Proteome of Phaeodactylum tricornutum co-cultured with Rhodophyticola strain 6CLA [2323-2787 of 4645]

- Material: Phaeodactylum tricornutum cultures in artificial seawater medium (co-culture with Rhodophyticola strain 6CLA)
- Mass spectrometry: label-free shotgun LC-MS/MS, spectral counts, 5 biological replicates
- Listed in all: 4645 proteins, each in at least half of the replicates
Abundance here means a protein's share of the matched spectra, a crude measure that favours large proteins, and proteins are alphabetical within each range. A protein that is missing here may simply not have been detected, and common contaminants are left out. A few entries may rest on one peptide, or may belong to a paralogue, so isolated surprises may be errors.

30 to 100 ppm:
id	description
2746667985	Ga0206392_0237 pyruvate dehydrogenase E1 component beta subunit [uncultured Rhodobacteriaceae sp. PT6CLA]
2746668239	Ga0206392_0491 Fe-S cluster assembly ATP-binding protein [uncultured Rhodobacteriaceae sp. PT6CLA]
2746668511	Ga0206392_0763 LSU ribosomal protein L13P [uncultured Rhodobacteriaceae sp. PT6CLA]
2746668639	Ga0206392_0891 cytoskeletal protein CcmA (bactofilin family) [uncultured Rhodobacteriaceae sp. PT6CLA]
2746668729	Ga0206392_0981 glycine betaine/proline transport system ATP-binding protein [uncultured Rhodobacteriaceae sp. PT6CLA]
2746668730	Ga0206392_0982 glycine betaine/proline transport system substrate-binding protein [uncultured Rhodobacteriaceae sp. PT6CLA]
2746668741	Ga0206392_0993 nucleoside diphosphate kinase [uncultured Rhodobacteriaceae sp. PT6CLA]
2746668785	Ga0206392_1037 nitrogen regulatory protein P-II family [uncultured Rhodobacteriaceae sp. PT6CLA]
2746668963	Ga0206392_1215 NADPH-dependent glutamate synthase beta subunit-like oxidoreductase [uncultured Rhodobacteriaceae sp. PT6CLA]
2746669043	Ga0206392_1295 taurine transport system substrate-binding protein [uncultured Rhodobacteriaceae sp. PT6CLA]
2746669101	Ga0206392_1353 ATP-dependent Clp protease proteolytic subunit ClpP [uncultured Rhodobacteriaceae sp. PT6CLA]
2746669194	Ga0206392_1446 3-oxoacyl-[acyl-carrier protein] reductase [uncultured Rhodobacteriaceae sp. PT6CLA]
2746669514	Ga0206392_1766 amino acid ABC transporter substrate-binding protein (PAAT family) [uncultured Rhodobacteriaceae sp. PT6CLA]
2746669631	Ga0206392_1883 SSU ribosomal protein S16P [uncultured Rhodobacteriaceae sp. PT6CLA]
2746669747	Ga0206392_1999 acetyl-coenzyme A synthetase [uncultured Rhodobacteriaceae sp. PT6CLA]
2746669750	Ga0206392_2002 cation/acetate symporter [uncultured Rhodobacteriaceae sp. PT6CLA]
2746669769	Ga0206392_2021 putative tricarboxylic transport membrane protein [uncultured Rhodobacteriaceae sp. PT6CLA]
2746669946	Ga0206392_2198 amino acid/amide ABC transporter substrate-binding protein (HAAT family) [uncultured Rhodobacteriaceae sp. PT6CLA]
2746669977	Ga0206392_2229 1-Cys peroxiredoxin [uncultured Rhodobacteriaceae sp. PT6CLA]
2746670137	Ga0206392_2389 NusA antitermination factor [uncultured Rhodobacteriaceae sp. PT6CLA]
2746670157	Ga0206392_2409 transcription termination factor Rho [uncultured Rhodobacteriaceae sp. PT6CLA]
2746670226	Ga0206392_2478 acetyl-CoA C-acetyltransferase [uncultured Rhodobacteriaceae sp. PT6CLA]
2746670255	Ga0206392_2507 LysR family transcriptional regulator [uncultured Rhodobacteriaceae sp. PT6CLA]
2746670356	Ga0206392_2608 thioredoxin [uncultured Rhodobacteriaceae sp. PT6CLA]
2746670366	Ga0206392_2618 enamine deaminase RidA (YjgF/YER057c/UK114 family) [uncultured Rhodobacteriaceae sp. PT6CLA]
2746670389	Ga0206392_2641 nucleotide-binding universal stress UspA family protein [uncultured Rhodobacteriaceae sp. PT6CLA]
2746670438	Ga0206392_2690 DNA polymerase III beta subunit [uncultured Rhodobacteriaceae sp. PT6CLA]
2746670640	Ga0206392_2892 LSU ribosomal protein L11P [uncultured Rhodobacteriaceae sp. PT6CLA]
2746670641	Ga0206392_2893 LSU ribosomal protein L1P [uncultured Rhodobacteriaceae sp. PT6CLA]
2746670653	Ga0206392_2905 LSU ribosomal protein L3P [uncultured Rhodobacteriaceae sp. PT6CLA]
2746670658	Ga0206392_2910 SSU ribosomal protein S19P [uncultured Rhodobacteriaceae sp. PT6CLA]
2746670672	Ga0206392_2924 LSU ribosomal protein L6P [uncultured Rhodobacteriaceae sp. PT6CLA]
2746670677	Ga0206392_2929 LSU ribosomal protein L15P [uncultured Rhodobacteriaceae sp. PT6CLA]
2746670681	Ga0206392_2933 SSU ribosomal protein S11P [uncultured Rhodobacteriaceae sp. PT6CLA]
2746670821	Ga0206392_3073 integration host factor subunit beta [uncultured Rhodobacteriaceae sp. PT6CLA]
2746670938	Ga0206392_3190 LSU ribosomal protein L28P [uncultured Rhodobacteriaceae sp. PT6CLA]
2746671022	Ga0206392_3274 chaperonin GroES [uncultured Rhodobacteriaceae sp. PT6CLA]
2746671135	Ga0206392_3387 uncharacterized membrane protein [uncultured Rhodobacteriaceae sp. PT6CLA]
2746671305	Ga0206392_3557 acetyl-CoA C-acetyltransferase [uncultured Rhodobacteriaceae sp. PT6CLA]
2746671355	Ga0206392_3607 carbohydrate ABC transporter substrate-binding protein (CUT1 family) [uncultured Rhodobacteriaceae sp. PT6CLA]
acpP	Acyl carrier protein
ADY18515.1	ribosomal protein S4 (mitochondrion)
ADY18530.1	NADH dehydrogenase subunit 11 (mitochondrion)
CRTISO3	Carotenoid isomerase {ECO:0000313
CRTISO4	Carotenoid isomerase {ECO:0000313
D-LCR	D-lactate dehydrogenase {ECO:0000313
DER1	Peroxisomal 2,4-dienoyl-CoA reductase {ECO:0000313
DPM1	Dolichyl-phosphate mannosyltransferase {ECO:0000313
EPSPSY	3-phosphoshikimate 1-carboxyvinyltransferase {ECO:0000256
ERD	Early-response-to-dehydration protein {ECO:0000313
FABZ_2	3R-hydroxyacyl-
FTRB	Ferredoxin-thioredoxin reductase, catalytic chain {ECO:0000256
GPI_2	Glucose-6-phosphate isomerase {ECO:0000256
H3-1C	Histone H3 {ECO:0000256
H3.3	Histone H3 {ECO:0000256
HBRM	Predicted protein {ECO:0000313
HDER1-2	Predicted protein {ECO:0000313
HEMD	Uroporphyrinogen-iii synthase {ECO:0000313
HUFD1	Predicted protein {ECO:0000313
KCT1	Beta-ketoacyl-coa thiolase {ECO:0000313
ME1	Predicted protein {ECO:0000313
MOB1	Predicted protein {ECO:0000313
NTT1	Nucleotide transporter 1 {ECO:0000313
petD	Cytochrome b6-f complex subunit 4
PFK_1	Pyrophosphate-dependent phosphofructose kinase {ECO:0000313
PGM_1	Mutase phosphoglucomutase {ECO:0000313
Phatr3_draftJ116.p1	Predicted protein {ECO:0000313
Phatr3_draftJ1367.p1	UMP-CMP kinase {ECO:0000256
Phatr3_draftJ1654.p1	Two-pore calcium channel {ECO:0000313
Phatr3_draftJ371.p1	Predicted protein {ECO:0000313
Phatr3_EG00084.p1	
Phatr3_EG00143.p1	
Phatr3_EG00201.p1	
Phatr3_EG00215.p1	
Phatr3_EG00276.p1	
Phatr3_EG00494.p1	
Phatr3_EG00549.p1	
Phatr3_EG00715.p1	
Phatr3_EG00850.p1	
Phatr3_EG00855.p1	
Phatr3_EG00979.p1	
Phatr3_EG01034.p1	
Phatr3_EG01037.p1	
Phatr3_EG01046.p1	
Phatr3_EG01052.p1	
Phatr3_EG01326.p1	
Phatr3_EG01486.p1	
Phatr3_EG01488.p1	
Phatr3_EG01519.p1	
Phatr3_EG01641.p1	
Phatr3_EG01687.p1	
Phatr3_EG01752.p1	
Phatr3_EG01761.p1	
Phatr3_EG01926.p1	Predicted protein {ECO:0000313
Phatr3_EG01957.p1	
Phatr3_EG01989.p1	
Phatr3_EG01991.p1	
Phatr3_EG02002.p1	Predicted protein {ECO:0000313
Phatr3_EG02064.p1	Predicted protein {ECO:0000313
Phatr3_EG02098.p1	Predicted protein {ECO:0000313
Phatr3_EG02111.p1	
Phatr3_EG02115.p1	
Phatr3_EG02172.p1	Predicted protein {ECO:0000313
Phatr3_EG02181.p1	Predicted protein {ECO:0000313
Phatr3_EG02194.p1	Predicted protein {ECO:0000313
Phatr3_EG02216.p1	Predicted protein {ECO:0000313
Phatr3_EG02262.p1	Predicted protein {ECO:0000313
Phatr3_EG02266.p1	Predicted protein {ECO:0000313
Phatr3_EG02286.p1	Predicted protein {ECO:0000313
Phatr3_EG02311.p1	Predicted protein {ECO:0000313
Phatr3_EG02379.p1	Predicted protein {ECO:0000313
Phatr3_EG02469.p1	Predicted protein {ECO:0000313
Phatr3_EG02470.p1	Predicted protein {ECO:0000313
Phatr3_EG02476.p1	Predicted protein {ECO:0000313
Phatr3_EG02556.p1	Peptidyl-prolyl cis-trans isomerase {ECO:0000256
Phatr3_EG02591.p1	Predicted protein {ECO:0000313
Phatr3_EG02614.p1	Predicted protein {ECO:0000313
Phatr3_EG02648.p1	Predicted protein {ECO:0000313
Phatr3_EG02649.p1	Predicted protein {ECO:0000313
Phatr3_J10005.p1	
Phatr3_J10100.p1	Predicted protein {ECO:0000313
Phatr3_J10306.p1	Predicted protein {ECO:0000313
Phatr3_J10583.p1	Predicted protein {ECO:0000313
Phatr3_J10674.p1	
Phatr3_J107.p1	
Phatr3_J11016.p1	Predicted protein {ECO:0000313
Phatr3_J11145.p1	
Phatr3_J11192.p1	Predicted protein {ECO:0000313
Phatr3_J11235.p1	Predicted protein {ECO:0000313
Phatr3_J11403.p1	Predicted protein {ECO:0000313
Phatr3_J11423.p1	
Phatr3_J11843.p1	Predicted protein {ECO:0000313
Phatr3_J11866.p1	Predicted protein {ECO:0000313
Phatr3_J11934.p1	Predicted protein {ECO:0000313
Phatr3_J12313.p1	Beta-xylosidase {ECO:0000313
Phatr3_J12981.p1	Predicted protein {ECO:0000313
Phatr3_J13034.p1	Iron carrier {ECO:0000313
Phatr3_J13053.p1	
Phatr3_J13093.p1	
Phatr3_J13158.p1	Predicted protein {ECO:0000313
Phatr3_J13169.p1	
Phatr3_J13261.p1	Predicted protein {ECO:0000313
Phatr3_J13721.p1	Predicted protein {ECO:0000313
Phatr3_J13931.p1	Predicted protein {ECO:0000313
Phatr3_J14307.p1	Predicted protein {ECO:0000313
Phatr3_J14688.p1	
Phatr3_J14927.p1	Predicted protein {ECO:0000313
Phatr3_J15145.p1	
Phatr3_J15355.p1	Predicted protein {ECO:0000313
Phatr3_J15423.p1	Predicted protein {ECO:0000313
Phatr3_J15536.p1	Predicted protein {ECO:0000313
Phatr3_J16032.p1	
Phatr3_J16130.p1	Predicted protein {ECO:0000313
Phatr3_J1719.p1	Predicted protein {ECO:0000313
Phatr3_J17372.p1	Predicted protein {ECO:0000313
Phatr3_J17555.p1	Predicted protein {ECO:0000313
Phatr3_J18067.p1	
Phatr3_J18345.p1	Predicted protein {ECO:0000313
Phatr3_J1840.p1	Predicted protein {ECO:0000313
Phatr3_J18533.p1	Predicted protein {ECO:0000313
Phatr3_J18808.p1	Predicted protein {ECO:0000313
Phatr3_J19669.p1	Predicted protein {ECO:0000313
Phatr3_J19821.p1	Cytosolic Fe-S cluster assembly factor NUBP1 homolog {ECO:0000256
Phatr3_J20833.p1	Predicted protein {ECO:0000313
Phatr3_J20857.p1	Predicted protein {ECO:0000313
Phatr3_J21006.p1	Predicted protein {ECO:0000313
Phatr3_J21073.p1	Predicted protein {ECO:0000313
Phatr3_J21198.p1	
Phatr3_J21290.p1	Predicted protein {ECO:0000313
Phatr3_J21388.p1	Predicted protein {ECO:0000313
Phatr3_J21791.p1	Predicted protein {ECO:0000313
Phatr3_J22019.p1	Predicted protein {ECO:0000313
Phatr3_J22597.p1	Predicted protein {ECO:0000313
Phatr3_J23748.p1	Predicted protein {ECO:0000313
Phatr3_J24120.p1	
Phatr3_J25334.p1	Predicted protein {ECO:0000313
Phatr3_J25619.p1	
Phatr3_J26035.p1	Predicted protein {ECO:0000313
Phatr3_J26077.p1	Predicted protein {ECO:0000313
Phatr3_J27659.p1	Predicted protein {ECO:0000313
Phatr3_J28551.p1	
Phatr3_J28730.p1	Predicted protein {ECO:0000313
Phatr3_J30160.p1	Predicted protein {ECO:0000313
Phatr3_J3061.p1	Predicted protein {ECO:0000313
Phatr3_J30615.p1	Peptidyl-prolyl cis-trans isomerase {ECO:0000256
Phatr3_J31632.p1	Predicted protein {ECO:0000313
Phatr3_J31665.p1	Predicted protein {ECO:0000313
Phatr3_J32198.p1	
Phatr3_J32285.p1	Predicted protein {ECO:0000313
Phatr3_J32531.p1	Predicted protein {ECO:0000313
Phatr3_J32791.p1	Predicted protein {ECO:0000313
Phatr3_J32860.p1	Predicted protein {ECO:0000313
Phatr3_J32923.p1	Predicted protein {ECO:0000313
Phatr3_J33014.p1	Predicted protein {ECO:0000313
Phatr3_J33116.p1	Predicted protein {ECO:0000313
Phatr3_J33118.p1	Predicted protein {ECO:0000313
Phatr3_J33214.p1	Predicted protein {ECO:0000313
Phatr3_J33304.p1	Predicted protein {ECO:0000313
Phatr3_J3334.p1	Predicted protein {ECO:0000313
Phatr3_J33400.p1	Predicted protein {ECO:0000313
Phatr3_J3351.p1	
Phatr3_J33525.p1	Predicted protein {ECO:0000313
Phatr3_J33543.p1	Predicted protein {ECO:0000313
Phatr3_J33867.p1	Predicted protein {ECO:0000313
Phatr3_J34531.p1	Predicted protein {ECO:0000313
Phatr3_J34630.p1	Predicted protein {ECO:0000313
Phatr3_J34631.p1	Predicted protein {ECO:0000313
Phatr3_J34672.p1	Predicted protein {ECO:0000313
Phatr3_J34715.p1	Predicted protein {ECO:0000313
Phatr3_J34775.p1	Predicted protein {ECO:0000313
Phatr3_J34859.p1	Predicted protein {ECO:0000313
Phatr3_J34896.p1	Predicted protein {ECO:0000313
Phatr3_J34902.p1	Predicted protein {ECO:0000313
Phatr3_J34908.p1	Predicted protein {ECO:0000313
Phatr3_J34974.p1	Predicted protein {ECO:0000313
Phatr3_J35063.p1	Predicted protein {ECO:0000313
Phatr3_J35064.p1	Predicted protein {ECO:0000313
Phatr3_J35200.p1	Predicted protein {ECO:0000313
Phatr3_J35224.p1	Predicted protein {ECO:0000313
Phatr3_J35510.p1	Predicted protein {ECO:0000313
Phatr3_J35625.p1	Predicted protein {ECO:0000313
Phatr3_J35644.p1	Predicted protein {ECO:0000313
Phatr3_J35973.p1	Predicted protein {ECO:0000313
Phatr3_J36362.p1	Peptidyl-prolyl cis-trans isomerase {ECO:0000256
Phatr3_J36435.p1	Predicted protein {ECO:0000313
Phatr3_J36501.p1	Predicted protein {ECO:0000313
Phatr3_J36566.p1	Predicted protein {ECO:0000313
Phatr3_J36662.p1	Predicted protein {ECO:0000313
Phatr3_J36666.p1	Predicted protein {ECO:0000313
Phatr3_J36846.p1	Predicted protein {ECO:0000313
Phatr3_J37093.p1	Predicted protein {ECO:0000313
Phatr3_J37681.p1	Predicted protein {ECO:0000313
Phatr3_J37793.p1	Predicted protein {ECO:0000313
Phatr3_J38085.p1	Predicted protein {ECO:0000313
Phatr3_J38107.p1	Predicted protein {ECO:0000313
Phatr3_J38165.p1	Predicted protein {ECO:0000313
Phatr3_J38261.p1	Predicted protein {ECO:0000313
Phatr3_J3851.p1	Predicted protein {ECO:0000313
Phatr3_J38642.p1	Predicted protein {ECO:0000313
Phatr3_J38794.p1	Predicted protein {ECO:0000313
Phatr3_J38929.p1	Predicted protein {ECO:0000313
Phatr3_J39419.p1	
Phatr3_J39714.p1	Predicted protein {ECO:0000313
Phatr3_J39807.p1	Predicted protein {ECO:0000313
Phatr3_J39894.p1	Predicted protein {ECO:0000313
Phatr3_J39942.p1	Predicted protein {ECO:0000313
Phatr3_J40154.p1	Ubiquitin carboxyl-terminal hydrolase {ECO:0000256
Phatr3_J40659.p1	Predicted protein {ECO:0000313
Phatr3_J4074.p1	
Phatr3_J40791.p1	Predicted protein {ECO:0000313
Phatr3_J40996.p1	Predicted protein {ECO:0000313
Phatr3_J41094.p1	Predicted protein {ECO:0000313
Phatr3_J41220.p1	Predicted protein {ECO:0000313
Phatr3_J41351.p1	Predicted protein {ECO:0000313
Phatr3_J41667.p1	Autophagy-related protein 3 {ECO:0000256
Phatr3_J41875.p1	
Phatr3_J4227.p1	Predicted protein {ECO:0000313
Phatr3_J42441.p1	
Phatr3_J42497.p1	Predicted protein {ECO:0000313
Phatr3_J42593.p1	Predicted protein {ECO:0000313
Phatr3_J42649.p1	Predicted protein {ECO:0000313
Phatr3_J42675.p1	Predicted protein {ECO:0000313
Phatr3_J42677.p1	Predicted protein {ECO:0000313
Phatr3_J42746.p1	Predicted protein {ECO:0000313
Phatr3_J42770.p1	Predicted protein {ECO:0000313
Phatr3_J42800.p1	Predicted protein {ECO:0000313
Phatr3_J42824.p1	Predicted protein {ECO:0000313
Phatr3_J42843.p1	Predicted protein {ECO:0000313
Phatr3_J42861.p1	Predicted protein {ECO:0000313
Phatr3_J42872.p1	Predicted protein {ECO:0000313
Phatr3_J42904.p1	Predicted protein {ECO:0000313
Phatr3_J42975.p1	Predicted protein {ECO:0000313
Phatr3_J43013.p1	Predicted protein {ECO:0000313
Phatr3_J43038.p1	Predicted protein {ECO:0000313
Phatr3_J43047.p1	
Phatr3_J43136.p1	Predicted protein {ECO:0000313
Phatr3_J43222.p1	Predicted protein {ECO:0000313
Phatr3_J43228.p1	Predicted protein {ECO:0000313
Phatr3_J43271.p1	Predicted protein {ECO:0000313
Phatr3_J43285.p1	Predicted protein {ECO:0000313
Phatr3_J43309.p1	Predicted protein {ECO:0000313
Phatr3_J43348.p1	Predicted protein {ECO:0000313
Phatr3_J43356.p1	Predicted protein {ECO:0000313
Phatr3_J43428.p1	Predicted protein {ECO:0000313
Phatr3_J43532.p1	Predicted protein {ECO:0000313
Phatr3_J43551.p1	Predicted protein {ECO:0000313
Phatr3_J43598.p1	Predicted protein {ECO:0000313
Phatr3_J43641.p1	Predicted protein {ECO:0000313
Phatr3_J43729.p1	Predicted protein {ECO:0000313
Phatr3_J43857.p1	Predicted protein {ECO:0000313
Phatr3_J43891.p1	Predicted protein {ECO:0000313
Phatr3_J43996.p1	Predicted protein {ECO:0000313
Phatr3_J44178.p1	Predicted protein {ECO:0000313
Phatr3_J44186.p1	Predicted protein {ECO:0000313
Phatr3_J44222.p1	Enhanced disease susceptibility 5-like protein {ECO:0000313
Phatr3_J44232.p1	ATP-dependent Clp protease proteolytic subunit {ECO:0000256
Phatr3_J44287.p1	Predicted protein {ECO:0000313
Phatr3_J44291.p1	Predicted protein {ECO:0000313
Phatr3_J44315.p1	Predicted protein {ECO:0000313
Phatr3_J44327.p1	Predicted protein {ECO:0000313
Phatr3_J44360.p1	Predicted protein {ECO:0000313
Phatr3_J44387.p1	
Phatr3_J44400.p1	Predicted protein {ECO:0000313
Phatr3_J44561.p1	Predicted protein {ECO:0000313
Phatr3_J44748.p1	Predicted protein {ECO:0000313
Phatr3_J44829.p1	Predicted protein {ECO:0000313
Phatr3_J44934.p1	Predicted protein {ECO:0000313
Phatr3_J45119.p1	Predicted protein {ECO:0000313
Phatr3_J45124.p1	Predicted protein {ECO:0000313
Phatr3_J45182.p1	Predicted protein {ECO:0000313
Phatr3_J45204.p1	Predicted protein {ECO:0000313
Phatr3_J45221.p1	Predicted protein {ECO:0000313
Phatr3_J45308.p1	Ribokinase {ECO:0000313
Phatr3_J45319.p1	
Phatr3_J45325.p1	Predicted protein {ECO:0000313
Phatr3_J45345.p1	Predicted protein {ECO:0000313
Phatr3_J45453.p1	Predicted protein {ECO:0000313
Phatr3_J45513.p1	Predicted protein {ECO:0000313
Phatr3_J45586.p1	Predicted protein {ECO:0000313
Phatr3_J45617.p1	Predicted protein {ECO:0000313
Phatr3_J45777.p1	Predicted protein {ECO:0000313
Phatr3_J4593.p1	Predicted protein {ECO:0000313
Phatr3_J46059.p1	Predicted protein {ECO:0000313
Phatr3_J46126.p1	Predicted protein {ECO:0000313
Phatr3_J46131.p1	Predicted protein {ECO:0000313
Phatr3_J46157.p1	Predicted protein {ECO:0000313
Phatr3_J46173.p1	Predicted protein {ECO:0000313
Phatr3_J46289.p1	Predicted protein {ECO:0000313
Phatr3_J46317.p1	
Phatr3_J46321.p1	Predicted protein {ECO:0000313
Phatr3_J46328.p1	Predicted protein {ECO:0000313
Phatr3_J46343.p1	Predicted protein {ECO:0000313
Phatr3_J46394.p1	Predicted protein {ECO:0000313
Phatr3_J46400.p1	Predicted protein {ECO:0000313
Phatr3_J46491.p1	Predicted protein {ECO:0000313
Phatr3_J46625.p1	Predicted protein {ECO:0000313
Phatr3_J46699.p1	Predicted protein {ECO:0000313
Phatr3_J46729.p1	Predicted protein {ECO:0000313
Phatr3_J46768.p1	Predicted protein {ECO:0000313
Phatr3_J46858.p1	Predicted protein {ECO:0000313
Phatr3_J46924.p1	Predicted protein {ECO:0000313
Phatr3_J46953.p1	
Phatr3_J46969.p1	Predicted protein {ECO:0000313
Phatr3_J46990.p1	Predicted protein {ECO:0000313
Phatr3_J47072.p1	
Phatr3_J47090.p1	Predicted protein {ECO:0000313
Phatr3_J47129.p1	Predicted protein {ECO:0000313
Phatr3_J47145.p1	
Phatr3_J47199.p1	Predicted protein {ECO:0000313
Phatr3_J47212.p1	Predicted protein {ECO:0000313
Phatr3_J47249.p1	Predicted protein {ECO:0000313
Phatr3_J47275.p1	Predicted protein {ECO:0000313
Phatr3_J47338.p1	Predicted protein {ECO:0000313
Phatr3_J47348.p1	Predicted protein {ECO:0000313
Phatr3_J47420.p1	
Phatr3_J47448.p1	Predicted protein {ECO:0000313
Phatr3_J47494.p1	Predicted protein {ECO:0000313
Phatr3_J47531.p1	Predicted protein {ECO:0000313
Phatr3_J47569.p1	Predicted protein {ECO:0000313
Phatr3_J47675.p1	Predicted protein {ECO:0000313
Phatr3_J47710.p1	Predicted protein {ECO:0000313
Phatr3_J47833.p1	Predicted protein {ECO:0000313
Phatr3_J47852.p1	Predicted protein {ECO:0000313
Phatr3_J47875.p1	Predicted protein {ECO:0000313
Phatr3_J47883.p1	Predicted protein {ECO:0000313
Phatr3_J47890.p1	Predicted protein {ECO:0000313
Phatr3_J47936.p1	Predicted protein {ECO:0000313
Phatr3_J48058.p1	Predicted protein {ECO:0000313
Phatr3_J48166.p1	Predicted protein {ECO:0000313
Phatr3_J48260.p1	Predicted protein {ECO:0000313
Phatr3_J48263.p1	Predicted protein {ECO:0000313
Phatr3_J48383.p1	Predicted protein {ECO:0000313
Phatr3_J48420.p1	Predicted protein {ECO:0000313
Phatr3_J48426.p1	Predicted protein {ECO:0000313
Phatr3_J48439.p1	Predicted protein {ECO:0000313
Phatr3_J48482.p1	Predicted protein {ECO:0000313
Phatr3_J48485.p1	Predicted protein {ECO:0000313
Phatr3_J48489.p1	Predicted protein {ECO:0000313
Phatr3_J48492.p1	Predicted protein {ECO:0000313
Phatr3_J48519.p1	Predicted protein {ECO:0000313
Phatr3_J48607.p1	Predicted protein {ECO:0000313
Phatr3_J48664.p1	Predicted protein {ECO:0000313
Phatr3_J48732.p1	
Phatr3_J48766.p1	Predicted protein {ECO:0000313
Phatr3_J48787.p1	Predicted protein {ECO:0000313
Phatr3_J48790.p1	Predicted protein {ECO:0000313
Phatr3_J48857.p1	Predicted protein {ECO:0000313
Phatr3_J48876.p1	Predicted protein {ECO:0000313
Phatr3_J49037.p1	Predicted protein {ECO:0000313
Phatr3_J49119.p1	Predicted protein {ECO:0000313
Phatr3_J49121.p1	Predicted protein {ECO:0000313
Phatr3_J49158.p1	Predicted protein {ECO:0000313
Phatr3_J49190.p1	Predicted protein {ECO:0000313
Phatr3_J49215.p1	Predicted protein {ECO:0000313
Phatr3_J49254.p1	Predicted protein {ECO:0000313
Phatr3_J49297.p1	Predicted protein {ECO:0000313
Phatr3_J49350.p1	Predicted protein {ECO:0000313
Phatr3_J49355.p1	Predicted protein {ECO:0000313
Phatr3_J49386.p1	Predicted protein {ECO:0000313
Phatr3_J49396.p1	Predicted protein {ECO:0000313
Phatr3_J49409.p1	Predicted protein {ECO:0000313
Phatr3_J4956.p1	Predicted protein {ECO:0000313
Phatr3_J49567.p1	Predicted protein {ECO:0000313
Phatr3_J49707.p1	Predicted protein {ECO:0000313
Phatr3_J49738.p1	Predicted protein {ECO:0000313
Phatr3_J49822.p1	Predicted protein {ECO:0000313
Phatr3_J49827.p1	Predicted protein {ECO:0000313
Phatr3_J50029.p1	Predicted protein {ECO:0000313
Phatr3_J50072.p1	Predicted protein {ECO:0000313
Phatr3_J50111.p1	Predicted protein {ECO:0000313
Phatr3_J50116.p1	Predicted protein {ECO:0000313
Phatr3_J50156.p1	Predicted protein {ECO:0000313
Phatr3_J50210.p1	Predicted protein {ECO:0000313
Phatr3_J50257.p1	Predicted protein {ECO:0000313
Phatr3_J50316.p1	Predicted protein {ECO:0000313
Phatr3_J50336.p1	Predicted protein {ECO:0000313
Phatr3_J50384.p1	Predicted protein {ECO:0000313
Phatr3_J50387.p1	Predicted protein {ECO:0000313
Phatr3_J50442.p1	Predicted protein {ECO:0000313
Phatr3_J50493.p1	Predicted protein {ECO:0000313
Phatr3_J50512.p1	Predicted protein {ECO:0000313
Phatr3_J50959.p1	Predicted protein {ECO:0000313
Phatr3_J51017.p1	Serine/threonine-protein phosphatase {ECO:0000256
Phatr3_J51100.p1	Predicted protein {ECO:0000313
Phatr3_J51757.p1	Cytochrome P450 {ECO:0000313
Phatr3_J54067.p1	Histone-like transcription factor {ECO:0000313
Phatr3_J54143.p1	
Phatr3_J54169.p1	Alpha glucosidase II {ECO:0000313
Phatr3_J54355.p1	Carboxylyase {ECO:0000313
Phatr3_J54703.p1	Udp-n-acetylglucosamine pyrophosphorylase {ECO:0000313
Phatr3_J55162.p1	Predicted protein {ECO:0000313
Phatr3_J55176.p1	Predicted protein {ECO:0000313
Phatr3_J5780.p1	Predicted protein {ECO:0000313
Phatr3_J6457.p1	Predicted protein {ECO:0000313
Phatr3_J6606.p1	Predicted protein {ECO:0000313
Phatr3_J6756.p1	Predicted protein {ECO:0000313
Phatr3_J6934.p1	Predicted protein {ECO:0000313
Phatr3_J7073.p1	Predicted protein {ECO:0000313
Phatr3_J7107.p1	Predicted protein {ECO:0000313
Phatr3_J7349.p1	Predicted protein {ECO:0000313
Phatr3_J7755.p1	Predicted protein {ECO:0000313
Phatr3_J7810.p1	Predicted protein {ECO:0000313
Phatr3_J8521.p1	Predicted protein {ECO:0000313
Phatr3_J8990.p1	Predicted protein {ECO:0000313
Phatr3_J9123.p1	Predicted protein {ECO:0000313
Phatr3_J9211.p1	Predicted protein {ECO:0000313
Phatr3_J9554.p1	Predicted protein {ECO:0000313
Phatr3_J9619.p1	
Phatr3_J9649.p1	Predicted protein {ECO:0000313
Phatr3_J9709.p1	Acyl carrier protein {ECO:0000256
Phatr3_J9829.p1	Predicted protein {ECO:0000313
psbH	Photosystem II reaction center protein H
PTBZIP8	Predicted protein {ECO:0000313
RAB1B	Predicted protein {ECO:0000313
RAB7	Predicted protein {ECO:0000313
RBR	Predicted protein {ECO:0000313
RPL14	Predicted protein {ECO:0000313
RPL20	50S ribosomal protein L20 {ECO:0000256
rpoA	DNA-directed RNA polymerase subunit alpha
rps14	Small ribosomal subunit protein uS14c
RPS19	Predicted protein {ECO:0000313
SUFS	Cysteine desulfurase for iron-sulfur cluster formation suf {ECO:0000313
TMT	Tocopherol o-methyltransferase {ECO:0000313
UPL1	Ubiquitin-protein ligase 1 {ECO:0000313
VDR	Violaxanthin deepoxidase-related, chloroplast {ECO:0000313